Nucleoporin (TCDM_02035), Trypanosoma cruzi [V5BSV5]

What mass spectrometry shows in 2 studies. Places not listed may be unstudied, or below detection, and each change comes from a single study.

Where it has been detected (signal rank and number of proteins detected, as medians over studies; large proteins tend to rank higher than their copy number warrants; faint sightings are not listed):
• cultured cells (Trypanosoma cruzi with Rattus norvegicus); rank 1100 of 3100 (1 study)
• cultured cells; rank 1600 of 3400 (2 studies, 1400 to 1700)

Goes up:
• Trypanosoma cruzi Sylvio X10 metacyclic trypomastigotes purified from culture vs Trypanosoma cruzi Sylvio X10 epimastigotes from axenic culture | metacyclic trypomastigotes vs epimastigotes | 1.3-fold (n=4)
• Trypanosoma cruzi Sylvio X10 amastigotes purified from infected H9-C2 cardiomyocyte cultures vs Trypanosoma cruzi Sylvio X10 epimastigotes from axenic culture | amastigotes vs epimastigotes | 1.4-fold (n=4)